**Proteome of a Pseudomonas putida KT2440 control strain from a CRISPRi engineering study (1 to 492 of 1971)**

Whole-cell protein from cultures of the soil bacterium Pseudomonas putida KT2440 was measured. These cells are the control strain for a CRISPR interference (CRISPRi) gene-knockdown screen. The screen sought to raise production of shinorine, a UV-absorbing mycosporine-like amino acid, by turning down pathways that compete for its precursors.

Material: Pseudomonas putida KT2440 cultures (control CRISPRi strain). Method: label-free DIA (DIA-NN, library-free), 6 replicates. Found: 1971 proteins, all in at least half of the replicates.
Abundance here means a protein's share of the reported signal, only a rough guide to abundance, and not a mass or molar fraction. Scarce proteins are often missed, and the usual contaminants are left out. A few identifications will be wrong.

symbol	protein	amount (ppm)
groEL	Chaperonin GroEL	39000
tufA/tufB	Elongation factor Tu-A	31000
dnaK	Chaperone protein DnaK	19000
atpD	ATP synthase subunit beta	13000
arcA	Arginine deiminase	12000
fusA	Elongation factor G 1	12000
atpA	ATP synthase subunit alpha	11000
arcB	Ornithine carbamoyltransferase, catabolic	11000
clpB	Chaperone protein ClpB	9700
aceE	Pyruvate dehydrogenase E1 component	9600
yeaG	Protein kinase	8400
rpoB	DNA-directed RNA polymerase subunit beta	8000
rplA	Large ribosomal subunit protein uL1	8000
htpG	Chaperone protein HtpG	7800
rpsA	30S ribosomal protein S1	7600
tufB	Elongation factor Tu-B	7000
hupB	DNA-binding protein HU-beta	7000
tsaA	Thioredoxin peroxidase	6900
rplE	Large ribosomal subunit protein uL5	6800
acnB	Aconitate hydratase B	6700
rpoC	DNA-directed RNA polymerase subunit beta'	6700
sucC	Succinate--CoA ligase [ADP-forming] subunit beta	6400
idh	Isocitrate dehydrogenase [NADP]	6100
adhP	alcohol dehydrogenase	6000
groES	Co-chaperonin GroES	5900
sucB	Dihydrolipoyllysine-residue succinyltransferase component of 2-oxoglutarate dehydrogenase complex	5800
pnp	Polyribonucleotide nucleotidyltransferase	5300
aceF	Acetyltransferase component of pyruvate dehydrogenase complex	5200
glnA	Glutamine synthetase	5100
lpdG	Dihydrolipoyl dehydrogenase	5000
rpsD	Small ribosomal subunit protein uS4	5000
carB	Carbamoyl phosphate synthase large chain	4900
rplO	Large ribosomal subunit protein uL15	4900
rpsG	Small ribosomal subunit protein uS7	4700
rplC	Large ribosomal subunit protein uL3	4600
aldB-I	Aldehyde dehydrogenase	4500
rpsB	Small ribosomal subunit protein uS2	4300
PP_1366	Transcriptional regulator MvaT, P16 subunit	4200
tsf	Elongation factor Ts	4200
rpsE	Small ribosomal subunit protein uS5	4100
rplJ	Large ribosomal subunit protein uL10	4000
rpoA	DNA-directed RNA polymerase subunit alpha	3900
rplD	Large ribosomal subunit protein uL4	3700
sucA	2-oxoglutarate dehydrogenase E1 component	3700
mmsA-II	methylmalonate-semialdehyde dehydrogenase (CoA acylating)	3700
oprF	Outer membrane porin F	3600
tig	Trigger factor	3600
rpsH	Small ribosomal subunit protein uS8	3500
rplI	Large ribosomal subunit protein bL9	3500
fliC	Flagellin	3500
metK	S-adenosylmethionine synthase	3500
rplB	Large ribosomal subunit protein uL2	3500
rplF	Large ribosomal subunit protein uL6	3400
ilvC	Ketol-acid reductoisomerase (NADP(+))	3300
PP_2648	Universal stress protein family	3300
rplP	Large ribosomal subunit protein uL16	3300
rplS	Large ribosomal subunit protein bL19	3300
cspA-II	Nucleic acid cold-shock chaperone	3200
rpsJ	Small ribosomal subunit protein uS10	3100
rpsI	Small ribosomal subunit protein uS9	3000
rplL	Large ribosomal subunit protein bL12	3000
sdhA	Succinate dehydrogenase flavoprotein subunit	3000
aspS	Aspartate--tRNA(Asp/Asn) ligase	3000
rne	Ribonuclease E	2900
gap-2		2900
rplU	Large ribosomal subunit protein bL21	2800
rplN	Large ribosomal subunit protein uL14	2800
ppsA	Phosphoenolpyruvate synthase	2800
hslU	ATP-dependent protease ATPase subunit HslU	2800
oadA		2700
pycA	Biotin carboxylase	2600
sucD	Succinate--CoA ligase [ADP-forming] subunit alpha	2600
infB	Translation initiation factor IF-2	2600
gdhB	NAD-specific glutamate dehydrogenase	2600
oprI	Major outer membrane lipoprotein	2500
PP_5007	Polyhydroxyalkanoate granule-associated protein GA2	2500
maeB	NADP-dependent malic enzyme	2500
dps	DNA-binding stress protein	2400
argG	Argininosuccinate synthase	2400
pykA	Pyruvate kinase	2400
leuA	2-isopropylmalate synthase	2400
gltB	Glutamate synthase [NADPH] large chain	2400
rpsC	Small ribosomal subunit protein uS3	2300
rpsP	Small ribosomal subunit protein bS16	2300
purL	Phosphoribosylformylglycinamidine synthase	2300
rpsQ	Small ribosomal subunit protein uS17	2300
nusA	Transcription termination/antitermination protein NusA	2300
PP_3089	Type VI secretion system effector, Hcp1 family	2300
pepA	Probable cytosol aminopeptidase	2300
rplK	Large ribosomal subunit protein uL11	2300
eda	2-dehydro-3-deoxy-phosphogluconate aldolase	2200
rpsR	Small ribosomal subunit protein bS18	2200
efp	Elongation factor P	2100
nrdA	Ribonucleoside-diphosphate reductase	2100
thrC	Threonine synthase	2100
edd	Phosphogluconate dehydratase	2100
icd	Isocitrate dehydrogenase [NADP]	2100
zwfA	Glucose-6-phosphate 1-dehydrogenase	2100
ibpA	Small heat shock protein IbpA	2100
gltA	Citrate synthase	2100
atpG	ATP synthase gamma chain	2000
atpF	ATP synthase subunit b	2000
pal	Peptidoglycan-associated lipoprotein	2000
lysS	Lysine--tRNA ligase	2000
valS	Valine--tRNA ligase	2000
alaS	Alanine--tRNA ligase	2000
rplR	Large ribosomal subunit protein uL18	2000
rmlD		2000
rplV	Large ribosomal subunit protein uL22	2000
rplM	Large ribosomal subunit protein uL13	1900
cysI	Sulphite reductase hemoprotein, beta subunit	1900
PP_0897	Fumarate hydratase class I	1900
mmsB	3-hydroxyisobutyrate dehydrogenase	1800
rpsM	Small ribosomal subunit protein uS13	1800
rplT	Large ribosomal subunit protein bL20	1800
nuoG	NADH-quinone oxidoreductase subunit G	1800
PP_3443	Glyceraldehyde-3-phosphate dehydrogenase	1800
rpsK	Small ribosomal subunit protein uS11	1800
rho	Transcription termination factor Rho	1800
katG	Catalase-peroxidase	1700
ygaU	Potassium binding protein Kbp	1700
fda		1600
cysNC	Sulfate adenylyltransferase subunit 1	1600
PP_1478	Xenobiotic reductase	1600
leuS	Leucine--tRNA ligase	1600
prs	Ribose-phosphate pyrophosphokinase	1600
sdhB	Succinate dehydrogenase iron-sulfur subunit	1600
PP_0985		1600
PP_4473	Aspartate kinase	1600
PP_0766	DUF1329 domain-containing protein	1600
rpmC	Large ribosomal subunit protein uL29	1600
rpsL	Small ribosomal subunit protein uS12	1500
tolC	Agglutination protein	1500
grpE	Protein GrpE	1500
deaD	ATP-dependent RNA helicase DeaD	1500
rpsN	Small ribosomal subunit protein uS14	1500
thrS	Threonine--tRNA ligase	1500
ilvD	Dihydroxy-acid dehydratase	1500
gmd	GDP-mannose 4,6-dehydratase	1500
trpB	Tryptophan synthase beta chain	1500
typA	Large ribosomal subunit assembly factor BipA	1500
glyA2	Serine hydroxymethyltransferase 2	1400
secA	Protein translocase subunit SecA	1400
dapB	4-hydroxy-tetrahydrodipicolinate reductase	1400
proC	Pyrroline-5-carboxylate reductase	1400
rpsF	Small ribosomal subunit protein bS6	1400
accC	Biotin carboxylase	1400
PP_2947	Transcriptional regulator MvaT, P16 subunit	1400
pgl	6-phosphogluconolactonase	1400
eno	Enolase	1400
ettA	Energy-dependent translational throttle protein EttA	1300
proS	Proline--tRNA ligase	1300
purA	Adenylosuccinate synthetase	1300
tktA	Transketolase	1300
rplQ	Large ribosomal subunit protein bL17	1300
nuoC	NADH-quinone oxidoreductase subunit C/D	1300
serA	D-3-phosphoglycerate dehydrogenase	1300
rplW	Large ribosomal subunit protein uL23	1300
acnA		1300
arcC	Carbamate kinase	1300
hflC	Protein HflC	1300
ileS	Isoleucine--tRNA ligase	1200
acsA1	Acetyl-coenzyme A synthetase 1	1200
pgi1/pgi2	Glucose-6-phosphate isomerase 1	1200
argS	Arginine--tRNA ligase	1200
rplY	Large ribosomal subunit protein bL25	1200
PP_3765	H-NS family protein MvaT	1200
rplX	Large ribosomal subunit protein uL24	1200
pheT	Phenylalanine--tRNA ligase beta subunit	1200
guaA	GMP synthase [glutamine-hydrolyzing]	1100
gap-1		1100
petC	Ubiquinol--cytochrome c reductase, cytochrome c1	1100
ndk	Nucleoside diphosphate kinase	1100
lon-II	Lon protease	1100
PP_3775	Sarcosine oxidase	1100
rpoD	RNA polymerase sigma factor RpoD	1100
fabG	3-oxoacyl-[acyl-carrier-protein] reductase	1100
clpX	ATP-dependent Clp protease ATP-binding subunit ClpX	1100
cysK	Cysteine synthase	1100
acpP	Acyl carrier protein	1100
ilvE	Branched-chain-amino-acid aminotransferase	1000
PP_0168	Surface adhesion protein	1000
purB	Adenylosuccinate lyase	1000
glyS	Glycine--tRNA ligase beta subunit	1000
lon-1		1000
dacA	serine-type D-Ala-D-Ala carboxypeptidase	1000
mreB	Cell shape-determining protein MreB	1000
hisS	Histidine--tRNA ligase	990
glnK	Activator of NRII(GlnL/NtrB) phosphatase	990
rpsU	Small ribosomal subunit protein bS21	990
PP_2006	Protein OrfX2/OrfX3/P47 domain-containing protein	990
cynT	Carbonic anhydrase	980
ccoP-I	Cbb3-type cytochrome c oxidase subunit	970
purH	Bifunctional purine biosynthesis protein PurH	970
lldD	L-lactate dehydrogenase	970
prlC	oligopeptidase A	960
davD	Glutarate-semialdehyde dehydrogenase	960
etfB	Electron transfer flavoprotein subunit beta	960
bamB	Outer membrane protein assembly factor BamB	960
PP_2928	Saccharopine dehydrogenase	940
frr	Ribosome-recycling factor	930
fadE	Acyl-coenzyme A dehydrogenase	930
ilvB		920
gltX	Glutamate--tRNA ligase	910
pepN	Aminopeptidase N	900
yhiI	Translation-related protein	900
PP_0396	UPF0229 protein PP_0396	900
metG	Methionine--tRNA ligase	890
hupN	DNA-binding protein HU, form N	880
argH	Argininosuccinate lyase	880
mqo1	Probable malate:quinone oxidoreductase 1	880
pyrG	CTP synthase	870
fleQ	Transcriptional regulator FleQ	870
glgP	Alpha-1,4 glucan phosphorylase	870
infC	Translation initiation factor IF-3	860
guaB	Inosine-5'-monophosphate dehydrogenase	850
ptxD	Phosphonate dehydrogenase	850
murA	UDP-N-acetylglucosamine 1-carboxyvinyltransferase	850
pydA	dihydrouracil dehydrogenase (NAD(+))	850
PP_0680	endopeptidase La	840
tolB	Tol-Pal system protein TolB	830
PP_3784	Chorismatase FkbO/Hyg5-like N-terminal domain-containing protein	830
suhB	Inositol-1-monophosphatase	820
hflK	Protein HflK	810
relA	GTP pyrophosphokinase	800
rpsT	Small ribosomal subunit protein bS20	800
serS	Serine--tRNA ligase	790
sthA	Soluble pyridine nucleotide transhydrogenase	790
katA	Catalase	780
cbpA	Curved DNA-binding protein	770
PP_1786	Glycosyl transferase	770
rpmB	Large ribosomal subunit protein bL28	760
ftsZ	Cell division protein FtsZ	760
purF	Amidophosphoribosyltransferase	760
aldB-II	Aldehyde dehydrogenase	760
fur	Ferric uptake regulation protein	750
ftsA	Cell division protein FtsA	750
ntrC		750
gtsD	Mannose/glucose ABC transporter-ATP binding subunit	740
ahpC	Alkyl hydroperoxide reductase C	740
PP_1776	Alginate biosynthesis protein AlgA	740
ppa	Inorganic pyrophosphatase	740
pydX	dihydrouracil dehydrogenase (NAD(+))	730
PP_5391	Uncharacterized protein	730
rpsO	Small ribosomal subunit protein uS15	730
PP_2304	Periplasmic chaperone PpiD	720
secD	Protein translocase subunit SecD	720
PP_1325	Lipoprotein	720
petA	Ubiquinol-cytochrome c reductase iron-sulfur subunit	720
accA	Acetyl-coenzyme A carboxylase carboxyl transferase subunit alpha	710
PP_2688	Circularly permuted ATP-grasp type 2 domain-containing protein	710
rpmA	Large ribosomal subunit protein bL27	700
argD	Acetylornithine aminotransferase	700
davT	5-aminovalerate aminotransferase DavT	700
hisG	ATP phosphoribosyltransferase	700
hemY		690
gltI	Glutamate / aspartate ABC transporter-periplasmic binding protein	690
ccoO-I	Cytochrome c oxidase subunit, cbb3-type	690
tyrB	Aminotransferase	690
ptsP	phosphoenolpyruvate--protein phosphotransferase	680
dapD	2,3,4,5-tetrahydropyridine-2,6-dicarboxylate N-succinyltransferase	680
PP_5008	Poly granule-associated protein	680
fabV	Enoyl-[acyl-carrier-protein] reductase [NADH]	680
atpC	ATP synthase epsilon chain	670
accD	Acetyl-coenzyme A carboxylase carboxyl transferase subunit beta	670
dnaJ	Chaperone protein DnaJ	670
tyrS	Tyrosine--tRNA ligase	670
carA	Carbamoyl phosphate synthase small chain	670
PP_1430	Probable periplasmic serine endoprotease DegP-like	670
gyrA	DNA gyrase subunit A	660
PP_5395	N(4)-bis(aminopropyl)spermidine synthase C-terminal domain-containing protein	660
purT	Formate-dependent phosphoribosylglycinamide formyltransferase	650
ycgB	Type IV piliation protein	650
nusG	Transcription termination/antitermination protein NusG	650
vacB		650
mcpS/mcpU/mcpG	Methyl-accepting chemotaxis protein McpS	640
ubiE	Ubiquinone/menaquinone biosynthesis C-methyltransferase UbiE	640
PP_4178	Dienelactone hydrolase family protein	640
algP	Transcriptional regulatory protein AlgP	630
hemB	Delta-aminolevulinic acid dehydratase	630
prc	Tail-specific protease prc	630
PP_1752	Polyphosphate kinase-2-related domain-containing protein	620
fimV	Motility protein fimV	620
pgk	Phosphoglycerate kinase	620
glnS	Glutamine--tRNA ligase	620
trpS	Tryptophan--tRNA ligase	620
adk	Adenylate kinase	620
glmM	Phosphoglucosamine mutase	610
asd	Aspartate-semialdehyde dehydrogenase	610
leuB	3-isopropylmalate dehydrogenase	610
gcd	Quinoprotein glucose dehydrogenase	610
secB	Protein-export protein SecB	610
PP_1787	Tetratricopeptide repeat protein	610
PP_4975	Long-chain acyl-CoA thioester hydrolase family protein	600
rapA	RNA polymerase-associated protein RapA	590
spuD	Spermidine/putrescine ABC transporter-periplasmic subunit	590
PP_2292	Uncharacterized protein	590
lptE	LPS-assembly lipoprotein LptE	590
PP_0763	Medium-chain-fatty-acid CoA ligase	580
ndh	NADH dehydrogenase	580
bamA	Outer membrane protein assembly factor BamA	580
nuoF	NADH-quinone oxidoreductase subunit F	580
rmlA		570
ompH		570
PP_0287	AsmA domain-containing protein	570
fabB	3-oxoacyl-[acyl-carrier-protein] synthase 1	570
alaC	Aminotransferase	570
fliD	Flagellar hook-associated protein 2	570
trpE	Anthranilate synthase component 1	560
pyrB	Aspartate carbamoyltransferase catalytic subunit	560
etfA	Electron transfer flavoprotein subunit alpha	560
metF	Methylenetetrahydrofolate reductase	560
cioA	Ubiquinol oxidase subunit I, cyanide insensitive	560
capB	Cold shock protein CapB	550
fadB	Fatty acid oxidation complex subunit alpha	550
glyQ	Glycine--tRNA ligase alpha subunit	550
gyrB	DNA gyrase subunit B	540
galU	UTP--glucose-1-phosphate uridylyltransferase	540
rhlE	ATP-dependent RNA helicase RhlE	540
ansB	Glutaminase-asparaginase	540
cyoA	Ubiquinol oxidase subunit 2	530
PP_0018	TIGR04255 family protein	530
PP_2105	DUF883 domain-containing protein	530
PP_0753	Lipoprotein	530
hyuC	N-carbamoyl-beta-alanine amidohydrolase/allantoine amidohydrolase 2	530
PP_0188	Uroporphyrin-III C-methyltransferase	520
pheS	Phenylalanine--tRNA ligase alpha subunit	520
rdgC	Recombination-associated protein RdgC	520
PP_1121	OmpA family protein	520
rpe	Ribulose-phosphate 3-epimerase	510
PP_4054	DUF2934 domain-containing protein	510
gatB	Aspartyl/glutamyl-tRNA(Asn/Gln) amidotransferase subunit B	510
cyoB	Cytochrome bo(3) ubiquinol oxidase subunit 1	510
PP_4684	Aminoglycoside phosphotransferase domain-containing protein	510
PP_1780	Mannosyltransferase	510
PP_0368	3-methylmercaptopropionyl-CoA dehydrogenase	500
minD	Septum site-determining protein MinD	500
metH	Methionine synthase	500
acdA		490
PP_4448	Helicase HerA central domain-containing protein	490
fumC	Fumarate hydratase class II	490
lepA	Elongation factor 4	490
ompR	DNA-binding dual transcriptional regulator OmpR	490
hisZ	ATP phosphoribosyltransferase regulatory subunit	490
hpf	Ribosome hibernation promoting factor	480
ribH	6,7-dimethyl-8-ribityllumazine synthase	480
PP_5392	Beta-propeller fold lactonase family protein	480
purC	Phosphoribosylaminoimidazole-succinocarboxamide synthase	480
PP_0806	Surface adhesion protein	480
gatA	Glutamyl-tRNA(Gln) amidotransferase subunit A	470
amn	AMP nucleosidase	470
cheW		470
cysS	Cysteine--tRNA ligase	470
murE	UDP-N-acetylmuramoyl-L-alanyl-D-glutamate--2,6-diaminopimelate ligase	470
bktB	Beta-ketothiolase BktB	470
glgX	Glycogen debranching enzyme	470
pheA	Bifunctional chorismate mutase/prephenate dehydratase	470
PP_4944	Carbamoyltransferase	470
yihS	Aldose-ketose isomerase	460
recA	Protein RecA	460
PP_2310	Methyl-accepting chemotaxis transducer	460
zipA	Cell division protein ZipA	460
PP_3145	DUF3313 domain-containing protein	450
atpH	ATP synthase subunit delta	450
ppx	Exopolyphosphatase	450
trxB	Thioredoxin reductase	450
sodB	Superoxide dismutase [Fe]	450
sdhD	Succinate dehydrogenase hydrophobic membrane anchor subunit	450
coaD	Phosphopantetheine adenylyltransferase	450
PP_4704	DUF748 domain-containing protein	450
rpmD	Large ribosomal subunit protein uL30	440
clpP	ATP-dependent Clp protease proteolytic subunit	440
gntP		440
nuoB	NADH-quinone oxidoreductase subunit B	440
cysB	Transcriptional dual regulator / CysB-O-acetyl-L-serine	440
ycgR	Flagellar brake protein YcgR	430
PP_3662	AMP nucleosidase	430
srmB	ATP-dependent DEAD-box RNA helicase require for 50S ribosomal subunit biogenesis	430
topA	DNA topoisomerase 1	430
PP_1238	Lipoprotein	430
gcvT-I	aminomethyltransferase	430
nadE	NH(3)-dependent NAD(+) synthetase	430
dnaN	Beta sliding clamp	430
aroA	3-phosphoshikimate 1-carboxyvinyltransferase	430
fpr		420
pyrC		420
accB	Biotin carboxyl carrier protein of acetyl-CoA carboxylase	420
ppiB	Peptidyl-prolyl cis-trans isomerase	420
PP_0354	CBS domain protein	420
qor-I	NADPH:quinone reductase	420
yciK	Oxidoreductase	420
PP_5267	Cytochrome c5	420
PP_0235	Peroxidase	410
dksA	RNA polymerase-binding transcription factor DksA	410
petB	Cytochrome b	410
gtsA	Mannose/glucose ABC transporter, glucose-binding periplasmic protein	410
yajC	Sec translocon accessory complex subunit YajC	410
PP_0564	DUF2333 family protein	410
ftsY	Signal recognition particle receptor FtsY	410
PP_2084	Putative 4-hydroxy-4-methyl-2-oxoglutarate aldolase	410
fabA	3-hydroxydecanoyl-[acyl-carrier-protein] dehydratase	410
iscS	Cysteine desulfurase IscS	400
proA	Gamma-glutamyl phosphate reductase	400
cysD	Sulfate adenylyltransferase subunit 2	400
glgB	1,4-alpha-glucan branching enzyme GlgB	400
secY	Protein translocase subunit SecY	400
PP_3288	Universal stress protein family	400
hom	Homoserine dehydrogenase	400
argC1	N-acetyl-gamma-glutamyl-phosphate reductase 1	390
oxyR	Oxidative and nitrosative stress transcriptional dual regulator	390
PP_1309	Z-ring associated protein G	390
phaA		380
PP_4203	Electron transfer flavoprotein-ubiquinone oxidoreductase	380
PP_2099	DUF469 domain-containing protein	380
glmU	Bifunctional protein GlmU	380
glcB	Malate synthase G	380
PP_4259	Iron-sulfur cluster-binding protein	380
speC	ornithine decarboxylase	380
aroB	3-dehydroquinate synthase	370
rmlB		370
hpd	4-hydroxyphenylpyruvate dioxygenase	370
PP_4545	Beta-ketodecanoyl-(Acyl-carrier-protein) synthase	370
der	GTPase Der	370
pmbA	Regulatory protease	360
PP_4570	Aspartyl/asparaginy/proline hydroxylase domain-containing protein	360
prpC	Citrate synthase	360
obg	GTPase Obg	360
PP_2187	Universal stress protein family	360
putA	Bifunctional protein PutA	360
PP_1291	PhoH family protein	350
yfhM	Alpha-2-macroglobulin	350
spuB	Glutamylpolyamine synthetase	350
PP_1756	DUF2059 domain-containing protein	350
murD	UDP-N-acetylmuramoylalanine--D-glutamate ligase	350
phoP	Two component system DNA-binding transcriptional dual regulator	350
trx-2		350
argB	Acetylglutamate kinase	350
ilvN		340
leuC	3-isopropylmalate dehydratase large subunit	340
ugpQ	Glycerophosphoryl diester phosphodiesterase	340
fklB-II	Peptidyl-prolyl cis-trans isomerase	340
grxD	Glutaredoxin	340
hslV	ATP-dependent protease subunit HslV	330
hldE	Bifunctional protein HldE	330
acnA-II	aconitate hydratase	330
nuoI	NADH-quinone oxidoreductase subunit I	330
ycaC-I	Hydrolase	330
gpmI	2,3-bisphosphoglycerate-independent phosphoglycerate mutase	330
mpl	UDP-N-acetylmuramate--L-alanyl-gamma-D-glutamyl-meso-2,6-diaminoheptandioate ligase	330
PP_3761	histidine kinase	320
PP_0201	YbaK/aminoacyl-tRNA synthetase-associated domain-containing protein	320
fusB	Elongation factor G 2	320
glk	Glucokinase	320
PP_4888	Methyl-accepting chemotaxis transducer	320
cheB1	Protein-glutamate methylesterase/protein-glutamine glutaminase of group 1 operon	320
PP_1488	Methyl-accepting chemotaxis transducer	320
fleN		320
PP_4506	Putative NAD(P)H nitroreductase	320
cysH	Adenosine 5'-phosphosulfate reductase	320
PP_3539	Transcriptional regulator	320
speA	Biosynthetic arginine decarboxylase	310
ppk	Polyphosphate kinase	310
PP_2189	DUF883 domain-containing protein	310
PP_1157	Acetolactate synthase	310
cheA	Chemotaxis protein CheA	310
PP_5292	Catabolite repression control protein	310
purM	Phosphoribosylformylglycinamidine cyclo-ligase	310
ctpA	Carboxy-terminal-processing protease	310
PP_0592	Oxidoreductase, short chain dehydrogenase/reductase family	310
ppc	Phosphoenolpyruvate carboxylase	310
PP_2238	Metallopeptidase	310
hisD	Histidinol dehydrogenase	310
gnd		300
ispG	4-hydroxy-3-methylbut-2-en-1-yl diphosphate synthase (flavodoxin)	300
PP_0116	Lipoprotein	300
hslO	33 kDa chaperonin	300
PP_1816	Alcohol dehydrogenase, zinc-containing	300
paxB	Toxin secretion ATP-binding protein	300
ivd	Isovaleryl-CoA dehydrogenase, mitochondrial	300
pyrD	Dihydroorotate dehydrogenase (quinone)	300
puuD	Uricase/urate oxidase	300
rsfS	Ribosomal silencing factor RsfS	300
malQ	4-alpha-glucanotransferase	300
glnE	Bifunctional glutamine synthetase adenylyltransferase/adenylyl-removing enzyme	300
murF	UDP-N-acetylmuramoyl-tripeptide--D-alanyl-D-alanine ligase	290
PP_2687	DUF403 domain-containing protein	290
proB	Glutamate 5-kinase	290
leuD	3-isopropylmalate dehydratase small subunit	290
kauB	4-guanidinobutyraldehyde dehydrogenase	290
purD	Phosphoribosylamine--glycine ligase	290
nrdB	Ribonucleoside-diphosphate reductase subunit beta	290
bfr		290

The most abundant proteins are the usual mainstays of a growing bacterium: the chaperones GroEL, DnaK, ClpB and HtpG, elongation factors Tu and G, ATP synthase subunits, and many ribosomal and RNA polymerase subunits. Arginine deiminase and catabolic ornithine carbamoyltransferase, two enzymes of the arginine deiminase pathway, also rank high. So do pyruvate dehydrogenase and several TCA-cycle enzymes.